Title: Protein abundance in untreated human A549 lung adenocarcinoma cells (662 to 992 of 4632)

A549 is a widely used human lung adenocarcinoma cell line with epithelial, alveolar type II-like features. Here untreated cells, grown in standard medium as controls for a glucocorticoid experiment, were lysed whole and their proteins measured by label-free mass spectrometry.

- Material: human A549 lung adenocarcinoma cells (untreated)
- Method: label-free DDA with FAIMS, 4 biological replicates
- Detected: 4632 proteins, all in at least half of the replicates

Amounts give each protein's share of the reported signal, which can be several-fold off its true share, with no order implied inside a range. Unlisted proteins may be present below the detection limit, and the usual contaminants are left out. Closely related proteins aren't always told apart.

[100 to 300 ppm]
- ABCF1 ATP-binding cassette sub-family F member 1
- ABCF2 ATP-binding cassette sub-family F member 2
- ACAA2 3-ketoacyl-CoA thiolase, mitochondrial
- ACAT1 Acetyl-CoA acetyltransferase, mitochondrial
- ACO1 Cytoplasmic aconitate hydratase
- ACOT9 Acyl-coenzyme A thioesterase 9, mitochondrial
- ACSL3 Fatty acid CoA ligase Acsl3
- ACTR1A Alpha-centractin
- ACTR2 Actin-related protein 2
- ADAR Double-stranded RNA-specific adenosine deaminase
- ADSS2 Adenylosuccinate synthetase isozyme 2
- AGPS Alkyldihydroxyacetonephosphate synthase, peroxisomal
- AIMP1 Aminoacyl tRNA synthase complex-interacting multifunctional protein 1
- AIMP2 Aminoacyl tRNA synthase complex-interacting multifunctional protein 2
- AK2 Adenylate kinase 2, mitochondrial
- AKAP12 A-kinase anchor protein 12
- ALDH1B1 Aldehyde dehydrogenase X, mitochondrial
- ALDH9A1 4-trimethylaminobutyraldehyde dehydrogenase
- ANXA6 Annexin A6
- ANXA7 Annexin A7
- AP2A1 AP-2 complex subunit alpha-1
- ARF4 ADP-ribosylation factor 4
- ARHGAP1 Rho GTPase-activating protein 1
- ARHGEF2 Rho guanine nucleotide exchange factor 2
- ARL8B ADP-ribosylation factor-like protein 8B
- ATL3 Atlastin-3
- ATP5F1C ATP synthase F(1) complex subunit gamma, mitochondrial
- ATP5PB ATP synthase peripheral stalk subunit b, mitochondrial
- ATP6V0A1 V-type proton ATPase 116 kDa subunit a 1
- ATP6V1A V-type proton ATPase catalytic subunit A
- ATXN2L Ataxin-2-like protein
- BCL10 B-cell lymphoma/leukemia 10
- BLVRA Biliverdin reductase A
- BOLA2 BolA-like protein 2
- BOP1 Ribosome biogenesis protein BOP1
- BUB3 Mitotic checkpoint protein BUB3
- CALM3 Calmodulin-3
- CAPZA1 F-actin-capping protein subunit alpha-1
- CARS1 Cysteine--tRNA ligase, cytoplasmic
- CAT Catalase
- CBX3 Chromobox protein homolog 3
- CCAR2 Cell cycle and apoptosis regulator protein 2
- CD151 CD151 antigen
- CDC5L Cell division cycle 5-like protein
- CDC73 Parafibromin
- CHCHD3 MICOS complex subunit MIC19
- CHD4 Chromodomain-helicase-DNA-binding protein 4
- CHORDC1 Cysteine and histidine-rich domain-containing protein 1
- CLTA Clathrin light chain A
- CLUH Clustered mitochondria protein homolog
- CNOT1 CCR4-NOT transcription complex subunit 1
- CNP 2',3'-cyclic-nucleotide 3'-phosphodiesterase
- CNPY2 Protein canopy homolog 2
- COPE Coatomer subunit epsilon
- COX5B Cytochrome c oxidase subunit 5B, mitochondrial
- CPLX2 Complexin-2
- CPNE1 Copine-1
- CPNE3 Copine-3
- CREBBP CREB-binding protein
- CS Citrate synthase, mitochondrial
- CTSB Cathepsin B
- CYB5R3 NADH-cytochrome b5 reductase 3
- DCTN1 Dynactin subunit 1
- DDX23 Probable ATP-dependent RNA helicase DDX23
- DDX39A ATP-dependent RNA helicase DDX39A
- DDX42 ATP-dependent RNA helicase DDX42
- DDX6 Probable ATP-dependent RNA helicase DDX6
- DEK Protein DEK
- DHX30 ATP-dependent RNA helicase DHX30
- DLD Dihydrolipoyl dehydrogenase, mitochondrial
- DLST Dihydrolipoyllysine-residue succinyltransferase component of 2-oxoglutarate dehydrogenase complex, mitochondrial
- DNAJA2 DnaJ homolog subfamily A member 2
- DNAJC8 DnaJ homolog subfamily C member 8
- DPP3 Dipeptidyl peptidase 3
- DRG1 Developmentally-regulated GTP-binding protein 1
- DYNC1I2 Cytoplasmic dynein 1 intermediate chain 2
- EIF2A Eukaryotic translation initiation factor 2A
- EIF3H Eukaryotic translation initiation factor 3 subunit H
- EIF3K Eukaryotic translation initiation factor 3 subunit K
- EIF3M Eukaryotic translation initiation factor 3 subunit M
- EIF4H Eukaryotic translation initiation factor 4H
- EIF5 Eukaryotic translation initiation factor 5
- EIF5B Eukaryotic translation initiation factor 5B
- EMD Emerin
- EPHA2 Ephrin type-A receptor 2
- ERG28 Ergosterol biosynthetic protein 28 homolog
- ERGIC1 Endoplasmic reticulum-Golgi intermediate compartment protein 1
- ERO1A ERO1-like protein alpha
- ERP44 Endoplasmic reticulum resident protein 44
- ESD S-formylglutathione hydrolase
- ESYT1 Extended synaptotagmin-1
- EWSR1 RNA-binding protein EWS
- EXOSC5 Exosome complex component RRP46
- FAM120A Constitutive coactivator of PPAR-gamma-like protein 1
- FARSA Phenylalanine--tRNA ligase alpha subunit
- FDPS Farnesyl pyrophosphate synthase
- FDXR NADPH:adrenodoxin oxidoreductase, mitochondrial
- FEN1 Flap endonuclease 1
- FH Fumarate hydratase, mitochondrial
- FTSJ3 pre-rRNA 2'-O-ribose RNA methyltransferase FTSJ3
- FUBP3 Far upstream element-binding protein 3
- G3BP2 Ras GTPase-activating protein-binding protein 2
- GALNT2 Polypeptide N-acetylgalactosaminyltransferase 2
- GCLM Glutamate--cysteine ligase regulatory subunit
- GFPT1 Glutamine--fructose-6-phosphate aminotransferase [isomerizing] 1
- GGCT Gamma-glutamylcyclotransferase
- GLA Alpha-galactosidase A
- GLO1 Lactoylglutathione lyase
- GLOD4 Glyoxalase domain-containing protein 4
- GNL3 Guanine nucleotide-binding protein-like 3
- GOLGA2 Golgin subfamily A member 2
- GPD2 Glycerol-3-phosphate dehydrogenase, mitochondrial
- GPS1 COP9 signalosome complex subunit 1
- GSN Gelsolin
- GSPT1 Eukaryotic peptide chain release factor GTP-binding subunit ERF3A
- GSS Glutathione synthetase
- H1-5 Histone H1.5
- H3-7 Histone H3-7
- H3C1 Histone H3.1
- HACD3 Very-long-chain (3R)-3-hydroxyacyl-CoA dehydratase 3
- HARS1 Histidine--tRNA ligase, cytoplasmic
- HCFC1 Host cell factor 1
- HEATR1 HEAT repeat-containing protein 1
- HK1 Hexokinase-1
- HM13 Signal peptide peptidase
- HMGB3 High mobility group protein B3
- HMOX1 Heme oxygenase 1
- HNRNPA0 Heterogeneous nuclear ribonucleoprotein A0
- HNRNPD Heterogeneous nuclear ribonucleoprotein D0
- HNRNPDL Heterogeneous nuclear ribonucleoprotein D-like
- HNRNPH3 Heterogeneous nuclear ribonucleoprotein H3
- HPGD 15-hydroxyprostaglandin dehydrogenase [NAD(+)]
- HSPA2 Heat shock-related 70 kDa protein 2
- HSPBP1 Hsp70-binding protein 1
- HTATIP2 Protein HTATIP2
- IDH2 Isocitrate dehydrogenase [NADP], mitochondrial
- IGF2BP1 Insulin-like growth factor 2 mRNA-binding protein 1
- INF2 Inverted formin-2
- ITGAV Integrin alpha-V
- JPT1 Jupiter microtubule associated homolog 1
- JUP Junction plakoglobin
- KHDRBS1 KH domain-containing, RNA-binding, signal transduction-associated protein 1
- KIF2C Kinesin-like protein KIF2C
- LARP1 La-related protein 1
- LONP1 Lon protease homolog, mitochondrial
- LYPLA1 Acyl-protein thioesterase 1
- MACF1 Microtubule-actin cross-linking factor 1, isoforms 1/2/3/4/5
- METAP2 Methionine aminopeptidase 2
- MLF2 Myeloid leukemia factor 2
- MMUT Methylmalonyl-CoA mutase, mitochondrial
- MSH2 DNA mismatch repair protein Msh2
- MSH6 DNA mismatch repair protein Msh6
- MTCH2 Mitochondrial carrier homolog 2
- MTHFD1L Monofunctional C1-tetrahydrofolate synthase, mitochondrial
- MTPN Myotrophin
- MTREX Exosome RNA helicase MTR4
- MYG1 MYG1 exonuclease
- MYO1E Unconventional myosin-Ie
- NAPA Alpha-soluble NSF attachment protein
- NCBP1 Nuclear cap-binding protein subunit 1
- NCEH1 Neutral cholesterol ester hydrolase 1
- NDUFS1 NADH-ubiquinone oxidoreductase 75 kDa subunit, mitochondrial
- NEDD8 Ubiquitin-like protein NEDD8
- NIBAN2 Protein Niban 2
- NIFK MKI67 FHA domain-interacting nucleolar phosphoprotein
- NLN Neurolysin, mitochondrial
- NNMT Nicotinamide N-methyltransferase
- NOL8 Nucleolar protein 8
- NOP58 Nucleolar protein 58
- NSF Vesicle-fusing ATPase
- NSUN2 RNA cytosine C(5)-methyltransferase NSUN2
- NT5C2 Cytosolic purine 5'-nucleotidase
- NUDCD1 NudC domain-containing protein 1
- NUDT5 ADP-sugar pyrophosphatase
- NUP62 Nuclear pore glycoprotein p62
- NUP93 Nuclear pore complex protein Nup93
- NUP98 Nuclear pore complex protein Nup98-Nup96
- OAT Ornithine aminotransferase, mitochondrial
- OGDH 2-oxoglutarate dehydrogenase complex component E1
- OPA1 Dynamin-like GTPase OPA1, mitochondrial
- PABPC4 Polyadenylate-binding protein 4
- PACSIN2 Protein kinase C and casein kinase substrate in neurons protein 2
- PAFAH1B1 Platelet-activating factor acetylhydrolase IB subunit beta
- PAK2 Serine/threonine-protein kinase PAK 2
- PALLD Palladin
- PCYOX1 Prenylcysteine oxidase 1
- PDCD11 Protein RRP5 homolog
- PDCD5 Programmed cell death protein 5
- PDLIM5 PDZ and LIM domain protein 5
- PDXK Pyridoxal kinase
- PEPD Xaa-Pro dipeptidase
- PES1 Pescadillo homolog
- PFDN5 Prefoldin subunit 5
- PGLS 6-phosphogluconolactonase
- PGM1 Phosphoglucomutase-1
- PIR Pirin
- PITPNB Phosphatidylinositol transfer protein beta isoform
- PITRM1 Presequence protease, mitochondrial
- PLEKHA5 Pleckstrin homology domain-containing family A member 5
- PLOD2 Procollagen-lysine,2-oxoglutarate 5-dioxygenase 2
- POLR1C DNA-directed RNA polymerases I and III subunit RPAC1
- PPIL3 Peptidyl-prolyl cis-trans isomerase-like 3
- PPP1CB Serine/threonine-protein phosphatase PP1-beta catalytic subunit
- PPP1R14B Protein phosphatase 1 regulatory subunit 14B
- PPP2CA Serine/threonine-protein phosphatase 2A catalytic subunit alpha isoform
- PPP4R3A Serine/threonine-protein phosphatase 4 regulatory subunit 3A
- PRCP Lysosomal Pro-X carboxypeptidase
- PRPF4 U4/U6 small nuclear ribonucleoprotein Prp4
- PSMA4 Proteasome subunit alpha type-4
- PSMB1 Proteasome subunit beta type-1
- PSMB2 Proteasome subunit beta type-2
- PSMB4 Proteasome subunit beta type-4
- PSMB5 Proteasome subunit beta type-5
- PSMB6 Proteasome subunit beta type-6
- PSMB7 Proteasome subunit beta type-7
- PSMC3 26S proteasome regulatory subunit 6A
- PSMD4 26S proteasome non-ATPase regulatory subunit 4
- PSMD8 26S proteasome non-ATPase regulatory subunit 8
- PUF60 Poly(U)-binding-splicing factor PUF60
- PYGL Glycogen phosphorylase, liver form
- RAB14 Ras-related protein Rab-14
- RAB2A Ras-related protein Rab-2A
- RAC1 Ras-related C3 botulinum toxin substrate 1
- RAD23B UV excision repair protein RAD23 homolog B
- RANBP9 Ran-binding protein 9
- RBBP4 Histone-binding protein RBBP4
- RBM4 RNA-binding protein 4
- RCC1 Regulator of chromosome condensation
- RCC2 Protein RCC2
- RDX Radixin
- RECQL ATP-dependent DNA helicase Q1
- RO60 RNA-binding protein RO60
- RPA1 Replication protein A 70 kDa DNA-binding subunit
- RPL35A Large ribosomal subunit protein eL33
- RPS15 Small ribosomal subunit protein uS19
- RPS23 Small ribosomal subunit protein uS12
- RPS27L Ribosomal protein eS27-like
- RPS28 Small ribosomal subunit protein eS28
- RRM1 Ribonucleoside-diphosphate reductase large subunit
- RRP12 RRP12-like protein
- RTRAF RNA transcription, translation and transport factor protein
- S100A10 Protein S100-A10
- SARNP SAP domain-containing ribonucleoprotein
- SARS1 Serine--tRNA ligase, cytoplasmic
- SEC31A Protein transport protein Sec31A
- SEC63 Translocation protein SEC63 homolog
- SEPTIN10 Septin-10
- SEPTIN2 Septin-2
- SERPINB1 Leukocyte elastase inhibitor
- SERPINB5 Serpin B5
- SERPINE1 Plasminogen activator inhibitor 1
- SF3A3 Splicing factor 3A subunit 3
- SHTN1 Shootin-1
- SKP1 S-phase kinase-associated protein 1
- SLC1A5 Neutral amino acid transporter B(0)
- SLC25A13 Electrogenic aspartate/glutamate antiporter SLC25A13, mitochondrial
- SLC27A2 Long-chain fatty acid transport protein 2
- SLC2A1 Solute carrier family 2, facilitated glucose transporter member 1
- SLC7A5 Large neutral amino acids transporter small subunit 1
- SLIRP SRA stem-loop-interacting RNA-binding protein, mitochondrial
- SMC3 Structural maintenance of chromosomes protein 3
- SNRNP70 U1 small nuclear ribonucleoprotein 70 kDa
- SNRPA1 U2 small nuclear ribonucleoprotein A'
- SNRPD2 Small nuclear ribonucleoprotein Sm D2
- SPAG9 C-Jun-amino-terminal kinase-interacting protein 4
- SRM Spermidine synthase
- SRP68 Signal recognition particle subunit SRP68
- SRP72 Signal recognition particle subunit SRP72
- SRRT Serrate RNA effector molecule homolog
- SRSF10 Serine/arginine-rich splicing factor 10
- SRSF2 Serine/arginine-rich splicing factor 2
- SRSF6 Serine/arginine-rich splicing factor 6
- SRSF7 Serine/arginine-rich splicing factor 7
- SSBP1 Single-stranded DNA-binding protein, mitochondrial
- STAT3 Signal transducer and activator of transcription 3
- STAU1 Double-stranded RNA-binding protein Staufen homolog 1
- STMN1 Stathmin
- STOML2 Stomatin-like protein 2, mitochondrial
- STT3A Dolichyl-diphosphooligosaccharide--protein glycosyltransferase subunit STT3A
- SUCLA2 Succinate--CoA ligase [ADP-forming] subunit beta, mitochondrial
- SUMO2 Small ubiquitin-related modifier 2
- SUPT5H Transcription elongation factor SPT5
- TCEA1 Transcription elongation factor A protein 1
- TCOF1 Treacle protein
- TECR Very-long-chain enoyl-CoA reductase
- TES Testin
- TGFB1I1 Transforming growth factor beta-1-induced transcript 1 protein
- THRAP3 Thyroid hormone receptor-associated protein 3
- TIMM50 Mitochondrial import inner membrane translocase subunit TIM50
- TMEM33 Transmembrane protein 33
- TMEM43 Transmembrane protein 43
- TNS3 Tensin-3
- TOMM40 Mitochondrial import receptor subunit TOM40 homolog
- TP53I3 Quinone oxidoreductase PIG3
- TPD52L2 Tumor protein D54
- TPP2 Tripeptidyl-peptidase 2
- TRAM1 Translocating chain-associated membrane protein 1
- TRIM16 Tripartite motif-containing protein 16
- TRIM25 E3 ubiquitin/ISG15 ligase TRIM25
- TRIP13 Pachytene checkpoint protein 2 homolog
- TTLL12 Tubulin--tyrosine ligase-like protein 12
- TUBA1C Tubulin alpha-1C chain
- TUBB6 Tubulin beta-6 chain
- TXNDC17 Thioredoxin domain-containing protein 17
- TXNDC5 Thioredoxin domain-containing protein 5
- TXNL1 Thioredoxin-like protein 1
- UBAP2L Ubiquitin-associated protein 2-like
- UBE2D3 Ubiquitin-conjugating enzyme E2 D3
- UBE2L3 Ubiquitin-conjugating enzyme E2 L3
- UBE2M NEDD8-conjugating enzyme Ubc12
- UBE2V1 Ubiquitin-conjugating enzyme E2 variant 1
- UGGT1 UDP-glucose:glycoprotein glucosyltransferase 1
- UGP2 UTP--glucose-1-phosphate uridylyltransferase
- UMPS Uridine 5'-monophosphate synthase
- UPF1 Regulator of nonsense transcripts 1
- UQCRC2 Cytochrome b-c1 complex subunit 2, mitochondrial
- UQCRFS1 Cytochrome b-c1 complex subunit Rieske, mitochondrial
- USP10 Ubiquitin carboxyl-terminal hydrolase 10
- USP14 Ubiquitin carboxyl-terminal hydrolase 14
- USP39 Ubiquitin carboxyl-terminal hydrolase 39
- USP7 Ubiquitin carboxyl-terminal hydrolase 7
- USP9X Ubiquitin carboxyl-terminal hydrolase 9X
- VAT1 Synaptic vesicle membrane protein VAT-1 homolog
- VPS29 Vacuolar protein sorting-associated protein 29
- WARS1 Tryptophan--tRNA ligase, cytoplasmic
- XPO7 Exportin-7
- XYLB Xylulose kinase
- YKT6 Synaptobrevin homolog YKT6
- YWHAH 14-3-3 protein eta
- ZC3HAV1 Zinc finger CCCH-type antiviral protein 1
- ZYX Zyxin